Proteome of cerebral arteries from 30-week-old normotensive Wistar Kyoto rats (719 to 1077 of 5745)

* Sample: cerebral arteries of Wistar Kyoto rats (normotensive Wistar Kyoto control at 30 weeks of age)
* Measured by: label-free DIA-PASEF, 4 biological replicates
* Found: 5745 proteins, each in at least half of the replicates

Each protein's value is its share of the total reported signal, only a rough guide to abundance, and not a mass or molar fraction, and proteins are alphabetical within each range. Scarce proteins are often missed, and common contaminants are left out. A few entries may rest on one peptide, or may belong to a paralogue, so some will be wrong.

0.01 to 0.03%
Gene	Name
AABR07044383.1	
Abcb1a	
Abhd11	
Abi1	Abl interactor 1
Acad9	Complex I assembly factor ACAD9, mitochondrial
Acadm	Medium-chain specific acyl-CoA dehydrogenase, mitochondrial
Acss3	Acyl-CoA synthetase short-chain family member 3, mitochondrial
Add3	Gamma-adducin
Aga	N(4)-(Beta-N-acetylglucosaminyl)-L-asparaginase
Agap1	
Agrn	Agrin
Aifm1	Apoptosis-inducing factor 1, mitochondrial
Aip	AH receptor-interacting protein
Aldoc	Fructose-bisphosphate aldolase C
Alpl	Alkaline phosphatase, tissue-nonspecific isozyme
Amt	
Ank2	
Ano6	
Aox3	Aldehyde oxidase 3
Ap2a2	AP-2 complex subunit alpha-2
Appl1	
Aqp1	Aquaporin-1
Arfip1	Arfaptin-1
Arl3	ADP-ribosylation factor-like protein 3
Arl6ip1	
Arpc5	Actin-related protein 2/3 complex subunit 5
Arpc5l	Actin-related protein 2/3 complex subunit 5-like protein
Asah1	Acid ceramidase
Atic	Bifunctional purine biosynthesis protein ATIC
Atp5if1	ATPase inhibitor, mitochondrial
Atp6v0a1	V-type proton ATPase 116 kDa subunit a 1
Atp6v1a	
Atp6v1e1	V-type proton ATPase subunit E 1
Bag3	
Blmh	Bleomycin hydrolase
Blvra	Biliverdin reductase A
Cand1	Cullin-associated NEDD8-dissociated protein 1
Capns1	Calpain small subunit 1
Capza2	F-actin-capping protein subunit alpha-2
Carhsp1	Calcium-regulated heat stable protein 1
Cars2	
Cavin2	Caveolae-associated protein 2
Ccdc47	PAT complex subunit CCDC47
Chchd3	
Chmp2a	
Ckm	Creatine kinase M-type
Ckmt1	Creatine kinase U-type, mitochondrial
Clic1	Chloride intracellular channel protein 1
Clint1	
Clptm1	
Clta	Clathrin light chain A
Cltb	Clathrin light chain B
Cmpk1	UMP-CMP kinase
Cndp2	Cytosolic non-specific dipeptidase
Cnn2	
Coasy	
Col14a1	
Col6a1	
Colec12	Collectin-12
Copa	
Copg1	Coatomer subunit gamma-1
Cops2	COP9 signalosome complex subunit 2
Cops5	
Copz1	
Coq6	Ubiquinone biosynthesis monooxygenase COQ6, mitochondrial
Coq9	Ubiquinone biosynthesis protein COQ9, mitochondrial
Cotl1	Coactosin-like protein
Cox7a2l	
Cpne1	Copine-1
Cpt2	Carnitine O-palmitoyltransferase 2, mitochondrial
Crtap	
Csad	Cysteine sulfinic acid decarboxylase
Cst3	Cystatin-C
Ctnna1	
Ctnnb1	Catenin beta-1
Ctnnbl1	Beta-catenin-like protein 1
Ctnnd1	
Ctsz	Cathepsin Z
Cttn	Src substrate cortactin
Cxadr	Coxsackievirus and adenovirus receptor homolog
Cyb5b	Cytochrome b5 type B
Cyb5r1	NADH-cytochrome b5 reductase 1
Cygb	Cytoglobin
Dap	Death-associated protein 1
Dapk3	Death-associated protein kinase 3
Dctn2	Dynactin subunit 2
Ddah2	Putative hydrolase DDAH2
Ddx17	
Ddx39b	Spliceosome RNA helicase Ddx39b
Ddx5	
Degs1	Sphingolipid delta(4)-desaturase DES1
Dhrs1	
Dnm2	Dynamin-2
Dock4	
Dysf	
Ebpl	
Ece1	Endothelin-converting enzyme 1
Ech1	Delta(3,5)-Delta(2,4)-dienoyl-CoA isomerase, mitochondrial
Echdc2	
Ecpas	
Eif2s2	
Eif3a	Eukaryotic translation initiation factor 3 subunit A
Eif3g	Eukaryotic translation initiation factor 3 subunit G
Eif4e	Eukaryotic translation initiation factor 4E
Eif4g2	
Eif4h	Eukaryotic translation initiation factor 4H
Emc3	ER membrane protein complex subunit 3
Emc7	
Emd	Emerin
Enpp1	Ectonucleotide pyrophosphatase/phosphodiesterase family member 1
ENSRNOG00000065234	
Epb41l2	
Erap1	Endoplasmic reticulum aminopeptidase 1
Ero1b	
Erp29	Endoplasmic reticulum resident protein 29
Esam	Endothelial cell-selective adhesion molecule
Ethe1	
Ewsr1	
Ezr	Ezrin
Fam162a	Protein FAM162A
Fbln1	
Fcgrt	IgG receptor FcRn large subunit p51
Fdps	Farnesyl pyrophosphate synthase
Fdx2	
Fech	
Fgf1	Fibroblast growth factor 1
Fkbp2	
Fkbp7	
Flot1	Flotillin-1
Flot2	Flotillin-2
Galt	Galactose-1-phosphate uridylyltransferase
Gars1	Glycine--tRNA ligase
Gcdh	
Glg1	Golgi apparatus protein 1
Gna13	Guanine nucleotide-binding protein subunit alpha-13
Gnai1	Guanine nucleotide-binding protein G(i) subunit alpha-1
Gnai3	Guanine nucleotide-binding protein G(i) subunit alpha-3
Gnb1	Guanine nucleotide-binding protein G(I)/G(S)/G(T) subunit beta-1
Gnb2	Guanine nucleotide-binding protein G(I)/G(S)/G(T) subunit beta-2
Grb2	Growth factor receptor-bound protein 2
Gstm5	Glutathione S-transferase Mu 5
Gsto1	Glutathione S-transferase omega-1
H1f2	
Hagh	Hydroxyacylglutathione hydrolase, mitochondrial
Hdgfl3	Hepatoma-derived growth factor-related protein 3
Hibch	3-hydroxyisobutyryl-CoA hydrolase, mitochondrial
Hint2	
Hmox2	Heme oxygenase 2
Hnrnpab	
Hnrnpd	Heterogeneous nuclear ribonucleoprotein D0
Hnrnph1	Heterogeneous nuclear ribonucleoprotein H
Hnrnph2	Heterogeneous nuclear ribonucleoprotein H2
Hnrnpl	Heterogeneous nuclear ribonucleoprotein L
Hrc	
Hsd17b11	Estradiol 17-beta-dehydrogenase 11
Hsd17b12	Very-long-chain 3-oxoacyl-CoA reductase
Huwe1	E3 ubiquitin-protein ligase HUWE1
Iah1	Isoamyl acetate-hydrolyzing esterase 1 homolog
Iars1	
Iars2	
Ifitm2	
ifitm3	Interferon-induced transmembrane protein 3
Igf2r	
Ilf3	Interleukin enhancer-binding factor 3
Ist1	IST1 homolog
Itga3	
Jph2	Junctophilin-2
Kalrn	Kalirin
Kars1	Lysine--tRNA ligase
Kif5b	Kinesin-1 heavy chain
Kpnb1	Importin subunit beta-1
Lama5	
Lamp1	Lysosome-associated membrane glycoprotein 1
Lclat1	
Lgalsl	
Lmcd1	
LOC103692210	
Lonp1	Lon protease homolog, mitochondrial
Lrpap1	Alpha-2-macroglobulin receptor-associated protein
Lsm4	
Lsmem1	
Lxn	Latexin
Map1lc3a	Microtubule-associated protein 1 light chain 3 alpha
Map2k1	Dual specificity mitogen-activated protein kinase kinase 1
Map3k20	
Map4	Microtubule-associated protein 4
Mapre1	Microtubule-associated protein RP/EB family member 1
Mars1	
Mccc1	Methylcrotonoyl-CoA carboxylase subunit alpha, mitochondrial
Mccc2	Methylcrotonoyl-CoA carboxylase beta chain, mitochondrial
Mcu	
Mettl7a	
Mgp	Matrix Gla protein
Mpc1	Mitochondrial pyruvate carrier 1
Mprip	Myosin phosphatase Rho-interacting protein
Mrc1	
Mrc2	C-type mannose receptor 2
Mrgprf	Mas-related G-protein coupled receptor member F
Mrps36	
Msrb3	
mt-Nd3	
Mtx1	
Mustn1	Musculoskeletal embryonic nuclear protein 1
Mycl	
Myh14	
Myh9	Myosin-9
Myo1c	Unconventional myosin-Ic
Napa	Alpha-soluble NSF attachment protein
Napg	
Naxe	NAD(P)H-hydrate epimerase
Ncald	Neurocalcin-delta
Nckap1	Nck-associated protein 1
Ncl	Nucleolin
Ndrg1	Protein NDRG1
Ndufa9	NADH dehydrogenase [ubiquinone] 1 alpha subcomplex subunit 9, mitochondrial
Ndufs7	
Nebl	
Nedd8	Ubiquitin-like protein NEDD8
Nefl	Neurofilament light polypeptide
Niban1	Protein Niban 1
Nipsnap1	
Nit1	Deaminated glutathione amidase
Nlrx1	NLR family member X1
Nono	Non-POU domain-containing octamer-binding protein
Nos1	Nitric oxide synthase 1
Npc2	
Nqo1	NAD(P)H dehydrogenase [quinone] 1
Nucb2	Nucleobindin-2
Nudc	Nuclear migration protein nudC
P2rx1	P2X purinoceptor 1
Pacs1	Phosphofurin acidic cluster sorting protein 1
Pak2	Serine/threonine-protein kinase PAK 2
Pals2	
Papss1	
Parp1	Poly [ADP-ribose] polymerase 1
Pc	Pyruvate carboxylase, mitochondrial
Pcbd2	
Pcmt1	Protein-L-isoaspartate(D-aspartate) O-methyltransferase
Pdcd6ip	Programmed cell death 6-interacting protein
Pdgfra	Platelet-derived growth factor receptor alpha
Pdgfrb	Platelet-derived growth factor receptor beta
Pepd	Xaa-Pro dipeptidase
Pfkm	ATP-dependent 6-phosphofructokinase, muscle type
Pfkp	ATP-dependent 6-phosphofructokinase, platelet type
Pgls	6-phosphogluconolactonase
Pitrm1	
Pln	Phospholamban
Plscr3	Phospholipid scramblase 3
Pnp	Purine nucleoside phosphorylase
Pofut2	
Poglut3	Protein O-glucosyltransferase 3
Ppa2	
Ppm1a	Protein phosphatase 1A
Ppp1r1a	Protein phosphatase 1 regulatory subunit 1A
Ppt1	Palmitoyl-protein thioesterase 1
Prkaca	cAMP-dependent protein kinase catalytic subunit alpha
Prkar2a	cAMP-dependent protein kinase type II-alpha regulatory subunit
Prkca	Protein kinase C alpha type
Prph	Peripherin
Psma5	Proteasome subunit alpha type-5
Psma7	Proteasome subunit alpha type-7
Psmb4	Proteasome subunit beta type-4
Psmc2	26S proteasome regulatory subunit 7
Psmc5	26S proteasome regulatory subunit 8
Psmd13	26S proteasome non-ATPase regulatory subunit 13
Psmd2	26S proteasome non-ATPase regulatory subunit 2
Psmd9	26S proteasome non-ATPase regulatory subunit 9
Ptgr3	
Ptpn9	Tyrosine-protein phosphatase non-receptor type 9
Pura	Transcriptional activator protein Pur-alpha
Rab10	Ras-related protein Rab-10
Rab14	Ras-related protein Rab-14
Rab1b	Ras-related protein Rab-1B
Rab21	Ras-related protein Rab-21
Rab35	Ras-related protein Rab-35
Rab39a	
Rab6a	Ras-related protein Rab-6A
Rala	Ras-related protein Ral-A
Ran	GTP-binding nuclear protein Ran
Rbx1	
Rdx	
Reck	
Reep5	Receptor expression-enhancing protein 5
Rerg	
Retsat	All-trans-retinol 13,14-reductase
Rexo2	Oligoribonuclease, mitochondrial
Rftn1	
Rhoc	
Rhog	
Rnf133	E3 ubiquitin-protein ligase RNF133
Rnpep	Aminopeptidase B
Ro60	
Rpl11	Large ribosomal subunit protein uL5
Rpl24	Large ribosomal subunit protein eL24
Rpl4	Large ribosomal subunit protein uL4
Rplp0	Large ribosomal subunit protein uL10
Rps16	Small ribosomal subunit protein uS9
Rps27l	Small ribosomal subunit protein eS27-like
Rpsa	Small ribosomal subunit protein uS2
Rtcb	RNA-splicing ligase RtcB homolog
Rusf1	RUS family member 1
Sdc2	Syndecan-2
Sec22b	Vesicle-trafficking protein SEC22b
Sec31a	Protein transport protein Sec31A
Sec61a1	Protein transport protein Sec61 subunit alpha isoform 1
Serpinc1	
Sh3bgrl3	SH3 domain-binding glutamic acid-rich-like protein 3
Slc13a3	Na(+)/dicarboxylate cotransporter 3
Slc25a24	
Slc6a9	Sodium- and chloride-dependent glycine transporter 1
Smdt1	
Sntb1	
Sorbs1	Sorbin and SH3 domain-containing protein 1
Sri	
Srsf5	Serine/arginine-rich splicing factor 5
Ssr1	Translocon-associated protein subunit alpha
Stim1	Stromal interaction molecule 1
Stt3b	
Sucla2	
Sun2	
Syn2	Synapsin-2
Syne2	
Syp	Synaptophysin
Tbca	Tubulin-specific chaperone A
Tf	Serotransferrin
Timm50	
Tiprl	TIP41-like protein
Tm9sf2	Transmembrane 9 superfamily member 2
Tmed2	Transmembrane emp24 domain-containing protein 2
Tmed5	Transmembrane emp24 domain-containing protein 5
Tmem43	Transmembrane protein 43
Tmod3	
Tns2	
Tpp2	Tripeptidyl-peptidase 2
Trappc3	Trafficking protein particle complex subunit 3
Trim28	Transcription intermediary factor 1-beta
Tspan8	
Ttyh1	Protein tweety homolog 1
Tubb4a	
Tubb4b	Tubulin beta-4B chain
Tubb6	
Txnl1	Thioredoxin-like protein 1
Uba1	Ubiquitin-like modifier-activating enzyme 1
Uba2	
Ubl4a	Ubiquitin-like protein 4A
Ubr4	E3 ubiquitin-protein ligase UBR4
Uchl1	Ubiquitin carboxyl-terminal hydrolase isozyme L1
Uqcr10	
Uso1	General vesicular transport factor p115
Vars1	Valine--tRNA ligase
Vps35	
Vps4b	
Vwa1	von Willebrand factor A domain-containing protein 1
Wars1	Tryptophan--tRNA ligase, cytoplasmic
Xpnpep1	Xaa-Pro aminopeptidase 1
Yars1	Tyrosine--tRNA ligase, cytoplasmic
Ywhah	14-3-3 protein eta
Zc2hc1a	
Zmpste24	